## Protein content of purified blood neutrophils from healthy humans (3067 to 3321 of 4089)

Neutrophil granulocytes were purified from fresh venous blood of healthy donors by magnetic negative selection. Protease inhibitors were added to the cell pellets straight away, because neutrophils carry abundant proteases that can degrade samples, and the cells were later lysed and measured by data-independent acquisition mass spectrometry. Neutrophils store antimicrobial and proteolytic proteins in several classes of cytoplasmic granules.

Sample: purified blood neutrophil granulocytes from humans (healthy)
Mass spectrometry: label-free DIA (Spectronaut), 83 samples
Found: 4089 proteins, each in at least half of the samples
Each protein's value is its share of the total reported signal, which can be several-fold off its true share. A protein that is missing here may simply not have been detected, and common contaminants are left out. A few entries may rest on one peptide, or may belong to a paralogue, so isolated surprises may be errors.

Rank,Gene,Name,Share (ppm),Seen in
3067,KLC1,Kinesin light chain 1,7.2,83/83
3068,ARHGAP18,Rho GTPase-activating protein 18,7.2,83/83
3069,SUPT5H,Transcription elongation factor SPT5,7.2,83/83
3070,SNTB2,Beta-2-syntrophin,7.2,83/83
3071,BMS1,Ribosome biogenesis protein BMS1 homolog,7.2,83/83
3072,TRAF2,TNF receptor-associated factor 2,7.2,82/83
3073,MFF,Mitochondrial fission factor,7.2,83/83
3074,PHPT1,14 kDa phosphohistidine phosphatase,7.2,83/83
3075,B3GLCT,"Beta-1,3-glucosyltransferase",7.2,83/83
3076,MZT2B/MZT2A,Mitotic-spindle organizing protein 2B,7.2,83/83
3077,METTL9,Protein-L-histidine N-pros-methyltransferase,7.2,83/83
3078,BLOC1S3,Biogenesis of lysosome-related organelles complex 1 subunit 3,7.2,83/83
3079,NELFA,Negative elongation factor A,7.2,83/83
3080,DHRS4,Dehydrogenase/reductase SDR family member 4,7.2,83/83
3081,NMT1,Glycylpeptide N-tetradecanoyltransferase 1,7.2,83/83
3082,HLA-F,"HLA class I histocompatibility antigen, alpha chain F",7.2,83/83
3083,TTC1,Tetratricopeptide repeat protein 1,7.2,83/83
3084,VPS33B,Vacuolar protein sorting-associated protein 33B,7.2,83/83
3085,KIAA0513,Uncharacterized protein KIAA0513,7.2,83/83
3086,PDXDC1,Pyridoxal-dependent decarboxylase domain-containing protein 1,7.2,83/83
3087,NDUFS4,"NADH dehydrogenase [ubiquinone] iron-sulfur protein 4, mitochondrial",7.2,83/83
3088,TBC1D15,TBC1 domain family member 15,7.2,83/83
3089,CTCF,Transcriptional repressor CTCF,7.1,83/83
3090,CYRIA,CYFIP-related Rac1 interactor A,7.1,83/83
3091,CARD8,Caspase recruitment domain-containing protein 8,7.1,83/83
3092,MTDH,Protein LYRIC,7.1,83/83
3093,LARP7,La-related protein 7,7.1,83/83
3094,VPS45,Vacuolar protein sorting-associated protein 45,7.1,83/83
3095,IL17RA,Interleukin-17 receptor A,7.1,83/83
3096,MON2,Protein MON2 homolog,7.1,83/83
3097,P2RX1,P2X purinoceptor 1,7.1,83/83
3098,SRPRB,Signal recognition particle receptor subunit beta,7.1,83/83
3099,CHMP2B,Charged multivesicular body protein 2b,7.1,83/83
3100,PNN,Pinin,7.1,83/83
3101,SEC24A,Protein transport protein Sec24A,7.1,83/83
3102,CEBPE,CCAAT/enhancer-binding protein epsilon,7.1,83/83
3103,THOC2,THO complex subunit 2,7.1,83/83
3104,OTULIN,Ubiquitin thioesterase otulin,7,83/83
3105,SIGIRR,Single Ig IL-1-related receptor,7,83/83
3106,ATR,Serine/threonine-protein kinase ATR,7,83/83
3107,ARIH1,E3 ubiquitin-protein ligase ARIH1,7,83/83
3108,IDNK,Probable gluconokinase,7,83/83
3109,NCLN,BOS complex subunit NCLN,7,83/83
3110,KDM1B,Lysine-specific histone demethylase 2,7,83/83
3111,HDLBP,Vigilin,7,83/83
3112,ERMP1,Endoplasmic reticulum metallopeptidase 1,7,83/83
3113,NOMO3/NOMO2,BOS complex subunit NOMO3,7,83/83
3114,SIGLEC9,Sialic acid-binding Ig-like lectin 9,7,83/83
3115,LUC7L3,Luc7-like protein 3,7,83/83
3116,INTS3,Integrator complex subunit 3,7,83/83
3117,DDB2,DNA damage-binding protein 2,6.9,83/83
3118,TMCC3,Transmembrane and coiled-coil domain protein 3,6.9,83/83
3119,DIDO1,Death-inducer obliterator 1,6.9,83/83
3120,NFE2,Transcription factor NF-E2 45 kDa subunit,6.9,83/83
3121,LPIN2,Phosphatidate phosphatase LPIN2,6.9,83/83
3122,GABARAPL1,Gamma-aminobutyric acid receptor-associated protein-like 1,6.9,83/83
3123,NPLOC4,Nuclear protein localization protein 4 homolog,6.9,83/83
3124,WDR5,WD repeat-containing protein 5,6.9,83/83
3125,PREB,Guanine nucleotide-exchange factor SEC12,6.9,83/83
3126,SRPRA,Signal recognition particle receptor subunit alpha,6.9,83/83
3127,SLC67A1,Solute carrier family 67 member A1,6.9,83/83
3128,MPC2,Mitochondrial pyruvate carrier 2,6.9,83/83
3129,DBR1,Lariat debranching enzyme,6.9,83/83
3130,SLAIN2,SLAIN motif-containing protein 2,6.9,83/83
3131,AAMDC,Mth938 domain-containing protein,6.9,83/83
3132,RBMS1,"RNA-binding motif, single-stranded-interacting protein 1",6.8,83/83
3133,DRG2,Developmentally-regulated GTP-binding protein 2,6.8,83/83
3134,FLAD1,FAD synthase,6.8,81/83
3135,MTMR9,Myotubularin-related protein 9,6.8,83/83
3136,IL18R1,Interleukin-18 receptor 1,6.8,83/83
3137,LILRA5,Leukocyte immunoglobulin-like receptor subfamily A member 5,6.8,83/83
3138,TBC1D1,TBC1 domain family member 1,6.8,83/83
3139,PPFIA1,Liprin-alpha-1,6.8,83/83
3140,ACOT11,Acyl-coenzyme A thioesterase 11,6.8,83/83
3141,CDS2,Phosphatidate cytidylyltransferase 2,6.8,83/83
3142,KIF21B,Kinesin-like protein KIF21B,6.8,83/83
3143,RUSF1,RUS family member 1,6.8,83/83
3144,MCCC1,"Methylcrotonoyl-CoA carboxylase subunit alpha, mitochondrial",6.8,83/83
3145,STRN4,Striatin-4,6.8,83/83
3146,SF3B6,Splicing factor 3B subunit 6,6.8,83/83
3147,PCNP,PEST proteolytic signal-containing nuclear protein,6.8,83/83
3148,UQCRQ,Cytochrome b-c1 complex subunit 8,6.8,83/83
3149,OSGEP,tRNA N6-adenosine threonylcarbamoyltransferase,6.8,83/83
3150,COMMD7,COMM domain-containing protein 7,6.8,83/83
3151,EPPK1,Epiplakin,6.8,83/83
3152,ATG2A,Autophagy-related protein 2 homolog A,6.7,83/83
3153,SDHC,"Succinate dehydrogenase cytochrome b560 subunit, mitochondrial",6.7,83/83
3154,SP110,Sp110 nuclear body protein,6.7,83/83
3155,NIN,Ninein,6.7,83/83
3156,ATM,Serine-protein kinase ATM,6.7,83/83
3157,TCP11L1,T-complex protein 11-like protein 1,6.7,83/83
3158,IGKV3-11,Immunoglobulin kappa variable 3-11,6.7,79/83
3159,RNF114,E3 ubiquitin-protein ligase RNF114,6.7,83/83
3160,B3GNT8,"UDP-GlcNAc:betaGal beta-1,3-N-acetylglucosaminyltransferase 8",6.7,83/83
3161,IQSEC1,IQ motif and SEC7 domain-containing protein 1,6.7,83/83
3162,ATP8B4,Probable phospholipid-transporting ATPase IM,6.7,82/83
3163,MYCBP2,E3 ubiquitin-protein ligase MYCBP2,6.7,83/83
3164,SMIM12,Small integral membrane protein 12,6.6,73/83
3165,TEX2,Testis-expressed protein 2,6.6,83/83
3166,QKI,KH domain-containing RNA-binding protein QKI,6.6,83/83
3167,COMTD1,Catechol O-methyltransferase domain-containing protein 1,6.6,83/83
3168,ITGB1,Integrin beta-1,6.6,83/83
3169,SELENOO,"Protein adenylyltransferase SelO, mitochondrial",6.6,83/83
3170,NDUFB8,"NADH dehydrogenase [ubiquinone] 1 beta subcomplex subunit 8, mitochondrial",6.6,83/83
3171,RBM3,RNA-binding protein 3,6.6,83/83
3172,DLGAP4,Disks large-associated protein 4,6.6,83/83
3173,HIRA,Protein HIRA,6.6,83/83
3174,CRYZL1,Quinone oxidoreductase-like protein 1,6.6,83/83
3175,SRP54,Signal recognition particle subunit SRP54,6.6,83/83
3176,NDUFA10,"NADH dehydrogenase [ubiquinone] 1 alpha subcomplex subunit 10, mitochondrial",6.6,83/83
3177,RFC5,Replication factor C subunit 5,6.6,83/83
3178,CCAR1,Cell division cycle and apoptosis regulator protein 1,6.6,83/83
3179,CUL5,Cullin-5,6.5,83/83
3180,EMC1,ER membrane protein complex subunit 1,6.5,83/83
3181,JAGN1,Protein jagunal homolog 1,6.5,83/83
3182,APLP2,Amyloid beta precursor like protein 2,6.5,83/83
3183,FGG,Fibrinogen gamma chain,6.5,83/83
3184,MARCKSL1,MARCKS-related protein,6.5,83/83
3185,CA2,Carbonic anhydrase 2,6.5,83/83
3186,STAG1,Cohesin subunit SA-1,6.5,83/83
3187,PSAT1,Phosphoserine aminotransferase,6.4,83/83
3188,MTMR1,Phosphatidylinositol-3-phosphate phosphatase MTMR1,6.4,83/83
3189,DGKZ,Diacylglycerol kinase zeta,6.4,83/83
3190,PPM1G,Protein phosphatase 1G,6.4,83/83
3191,COPS7A,COP9 signalosome complex subunit 7a,6.4,83/83
3192,SART1,U4/U6.U5 tri-snRNP-associated protein 1,6.4,83/83
3193,GFOD2,Glucose-fructose oxidoreductase domain-containing protein 2,6.4,83/83
3194,ATG5,Autophagy protein 5,6.4,83/83
3195,RBCK1,RanBP-type and C3HC4-type zinc finger-containing protein 1,6.4,83/83
3196,IRF9,Interferon regulatory factor 9,6.4,83/83
3197,TLR1,Toll-like receptor 1,6.4,83/83
3198,DDI2,Protein DDI1 homolog 2,6.4,83/83
3199,TFCP2,Alpha-globin transcription factor CP2,6.4,83/83
3200,MTX2,Metaxin-2,6.4,83/83
3201,AUP1,Lipid droplet-regulating VLDL assembly factor AUP1,6.4,83/83
3202,ACP3,Prostatic acid phosphatase,6.3,83/83
3203,OPA1,"Dynamin-like GTPase OPA1, mitochondrial",6.3,83/83
3204,PPP2R5E,Serine/threonine-protein phosphatase 2A 56 kDa regulatory subunit epsilon isoform,6.3,83/83
3205,PPT1,Palmitoyl-protein thioesterase 1,6.3,83/83
3206,FAM177A1,Protein FAM177A1,6.3,75/83
3207,EDC4,Enhancer of mRNA-decapping protein 4,6.3,83/83
3208,STAMBP,STAM-binding protein,6.3,83/83
3209,INTS5,Integrator complex subunit 5,6.3,83/83
3210,SEPSECS,O-phosphoseryl-tRNA(Sec) selenium transferase,6.3,83/83
3211,ZBTB8OS,Protein archease,6.3,83/83
3212,DHRS7B,Dehydrogenase/reductase SDR family member 7B,6.3,83/83
3213,HECTD3,E3 ubiquitin-protein ligase HECTD3,6.3,83/83
3214,OXR1,Oxidation resistance protein 1,6.2,83/83
3215,FKBP8,Peptidyl-prolyl cis-trans isomerase FKBP8,6.2,83/83
3216,ARHGAP35,Rho GTPase-activating protein 35,6.2,83/83
3217,DMAC2L,"ATP synthase subunit s, mitochondrial",6.2,83/83
3218,IFT25,Intraflagellar transport protein 25 homolog,6.2,83/83
3219,COG5,Conserved oligomeric Golgi complex subunit 5,6.2,83/83
3220,CNTRL,Centriolin,6.2,83/83
3221,REL,Proto-oncogene c-Rel,6.2,83/83
3222,EIF2A,Eukaryotic translation initiation factor 2A,6.2,83/83
3223,SIGLEC14,Sialic acid-binding Ig-like lectin 14,6.2,83/83
3224,AASDHPPT,L-aminoadipate-semialdehyde dehydrogenase-phosphopantetheinyl transferase,6.2,83/83
3225,KCNJ16,Inward rectifier potassium channel 16,6.2,83/83
3226,TUBGCP3,Gamma-tubulin complex component 3,6.2,83/83
3227,PTP4A2,Protein tyrosine phosphatase type IVA 2,6.2,83/83
3228,RNF126,E3 ubiquitin-protein ligase RNF126,6.2,83/83
3229,TRAPPC10,Trafficking protein particle complex subunit 10,6.2,83/83
3230,TMUB1,Transmembrane and ubiquitin-like domain-containing protein 1,6.2,83/83
3231,PPM1M,Protein phosphatase 1M,6.1,83/83
3232,SLC15A3,Solute carrier family 15 member 3,6.1,83/83
3233,BAG5,BAG family molecular chaperone regulator 5,6.1,83/83
3234,LIG4,DNA ligase 4,6.1,83/83
3235,SNX14,Sorting nexin-14,6.1,83/83
3236,YIPF3,Protein YIPF3,6.1,83/83
3237,STX16,Syntaxin-16,6.1,83/83
3238,U2SURP,U2 snRNP-associated SURP motif-containing protein,6.1,83/83
3239,LRRC7,Leucine-rich repeat-containing protein 7,6.1,83/83
3240,CLCN7,H(+)/Cl(-) exchange transporter 7,6.1,83/83
3241,MIER1,Mesoderm induction early response protein 1,6.1,83/83
3242,DCTPP1,dCTP pyrophosphatase 1,6.1,83/83
3243,TMEM120A,Transmembrane protein 120A,6.1,83/83
3244,LIMD2,LIM domain-containing protein 2,6.1,82/83
3245,FAM114A2,Protein FAM114A2,6.1,83/83
3246,MACROH2A2,Core histone macro-H2A.2,6,83/83
3247,SLC25A35,Solute carrier family 25 member 35,6,83/83
3248,CCR1,C-C chemokine receptor type 1,6,80/83
3249,ARHGAP26,Rho GTPase-activating protein 26,6,83/83
3250,CNOT9,CCR4-NOT transcription complex subunit 9,6,83/83
3251,LGALSL,Galectin-related protein,6,83/83
3252,CSTF3,Cleavage stimulation factor subunit 3,6,83/83
3253,ORMDL2/ORMDL1,ORM1-like protein 2,6,83/83
3254,TAB1,TGF-beta-activated kinase 1 and MAP3K7-binding protein 1,6,83/83
3255,BAG1,BAG family molecular chaperone regulator 1,6,83/83
3256,IKBKG,NF-kappa-B essential modulator,5.9,83/83
3257,ABHD17B,Alpha/beta hydrolase domain-containing protein 17B,5.9,83/83
3258,USPL1,SUMO-specific isopeptidase USPL1,5.9,83/83
3259,ILVBL,2-hydroxyacyl-CoA lyase 2,5.9,83/83
3260,IRF2,Interferon regulatory factor 2,5.9,83/83
3261,BCKDHA,"2-oxoisovalerate dehydrogenase subunit alpha, mitochondrial",5.9,83/83
3262,SKIC3,Superkiller complex protein 3,5.9,83/83
3263,VPS37A,Vacuolar protein sorting-associated protein 37A,5.9,83/83
3264,ACAD8,"Isobutyryl-CoA dehydrogenase, mitochondrial",5.9,83/83
3265,MAP3K5,Mitogen-activated protein kinase kinase kinase 5,5.9,83/83
3266,SF3A2,Splicing factor 3A subunit 2,5.9,83/83
3267,PCMTD1,Protein-L-isoaspartate O-methyltransferase domain-containing protein 1,5.9,83/83
3268,MAPRE2,Microtubule-associated protein RP/EB family member 2,5.9,83/83
3269,FHL3,Four and a half LIM domains protein 3,5.9,83/83
3270,SSH2,Protein phosphatase Slingshot homolog 2,5.8,83/83
3271,SIPA1L1,Signal-induced proliferation-associated 1-like protein 1,5.8,83/83
3272,LRRK1,Leucine-rich repeat serine/threonine-protein kinase 1,5.8,83/83
3273,IQSEC2,IQ motif and SEC7 domain-containing protein 2,5.8,83/83
3274,NXF1,Nuclear RNA export factor 1,5.8,83/83
3275,IDH3A,"Isocitrate dehydrogenase [NAD] subunit alpha, mitochondrial",5.8,83/83
3276,RAD50,DNA repair protein RAD50,5.8,83/83
3277,IGHV3-23,Immunoglobulin heavy variable 3-23,5.8,83/83
3278,IFI30,Gamma-interferon-inducible lysosomal thiol reductase,5.8,83/83
3279,PGGT1B,Geranylgeranyl transferase type-1 subunit beta,5.8,83/83
3280,PLXNC1,Plexin-C1,5.8,83/83
3281,PTPN23,Tyrosine-protein phosphatase non-receptor type 23,5.8,83/83
3282,ALG11,"GDP-Man:Man(3)GlcNAc(2)-PP-Dol alpha-1,2-mannosyltransferase",5.8,83/83
3283,DENND2D,DENN domain-containing protein 2D,5.8,83/83
3284,TRIM22,E3 ubiquitin-protein ligase TRIM22,5.8,83/83
3285,CERS2,Ceramide synthase 2,5.8,83/83
3286,PLCD1,"1-phosphatidylinositol 4,5-bisphosphate phosphodiesterase delta-1",5.8,83/83
3287,TRRAP,Transformation/transcription domain-associated protein,5.8,83/83
3288,NIPBL,Nipped-B-like protein,5.8,83/83
3289,SMARCD2,SWI/SNF-related matrix-associated actin-dependent regulator of chromatin subfamily D member 2,5.8,83/83
3290,DDX54,ATP-dependent RNA helicase DDX54,5.8,78/83
3291,LARP1,La-related protein 1,5.8,83/83
3292,APPL2,DCC-interacting protein 13-beta,5.7,83/83
3293,NDUFS5,NADH dehydrogenase [ubiquinone] iron-sulfur protein 5,5.7,83/83
3294,CDKN2AIP,CDKN2A-interacting protein,5.7,83/83
3295,AHSG,Alpha-2-HS-glycoprotein,5.7,83/83
3296,TRAPPC9,Trafficking protein particle complex subunit 9,5.7,83/83
3297,GNPNAT1,Glucosamine 6-phosphate N-acetyltransferase,5.7,83/83
3298,SRA1,Steroid receptor RNA activator 1,5.7,83/83
3299,GOLPH3,Golgi phosphoprotein 3,5.7,83/83
3300,OAS3,2'-5'-oligoadenylate synthase 3,5.7,83/83
3301,DCTN6,Dynactin subunit 6,5.7,83/83
3302,SUPT6H,Transcription elongation factor SPT6,5.7,83/83
3303,MPI,Mannose-6-phosphate isomerase,5.7,83/83
3304,ARRB1,Beta-arrestin-1,5.7,83/83
3305,PLAU,Urokinase-type plasminogen activator,5.7,83/83
3306,VTI1B,Vesicle transport through interaction with t-SNAREs homolog 1B,5.7,83/83
3307,SAAL1,Protein SAAL1,5.7,83/83
3308,SNTB1,Beta-1-syntrophin,5.7,83/83
3309,RBBP5,Retinoblastoma-binding protein 5,5.7,83/83
3310,RGS18,Regulator of G-protein signaling 18,5.6,83/83
3311,MEAK7,MTOR-associated protein MEAK7,5.6,83/83
3312,RNF181,E3 ubiquitin-protein ligase RNF181,5.6,83/83
3313,OGT,UDP-N-acetylglucosamine--peptide N-acetylglucosaminyltransferase 110 kDa subunit,5.6,83/83
3314,CPT1A,"Carnitine O-palmitoyltransferase 1, liver isoform",5.6,83/83
3315,SHPK,Sedoheptulokinase,5.6,83/83
3316,RBMXL1,"RNA binding motif protein, X-linked-like-1",5.6,79/83
3317,PARP9,Protein mono-ADP-ribosyltransferase PARP9,5.6,83/83
3318,DSN1,Kinetochore-associated protein DSN1 homolog,5.6,83/83
3319,TNIP2,TNFAIP3-interacting protein 2,5.6,83/83
3320,RETSAT,"All-trans-retinol 13,14-reductase",5.6,83/83
3321,SNRPB2,U2 small nuclear ribonucleoprotein B'',5.6,83/83